## Schizosaccharomyces pombe SPAPB17E12.14c Probable 6-phosphofructo-2-kinase PB17E12.14c

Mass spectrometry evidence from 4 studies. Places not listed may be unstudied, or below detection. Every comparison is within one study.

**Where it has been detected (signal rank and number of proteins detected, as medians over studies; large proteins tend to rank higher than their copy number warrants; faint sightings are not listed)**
• cultured cells  rank 1300 of 2400 (3 studies, 1300 to 1500)

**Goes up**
• phosphate-free medium for 8 h vs before starvation, in Schizosaccharomyces pombe whole-cell lysates: 1.4x
• phosphate-free medium for 12 h vs before starvation, in Schizosaccharomyces pombe whole-cell lysates: 1.4x
• phosphate-free medium for 24 h vs before starvation, in Schizosaccharomyces pombe whole-cell lysates: 1.4x

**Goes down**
• thiamine (3 h, slp1 repression) vs no thiamine (3 h), in fission yeast p41-nmt1:slp1 cells grown in EMM: 1.9x (n=4)
• thiamine (5 h, slp1 repression) vs 0 h, in fission yeast p41-nmt1:slp1 cells grown in EMM: 1.9x (n=4)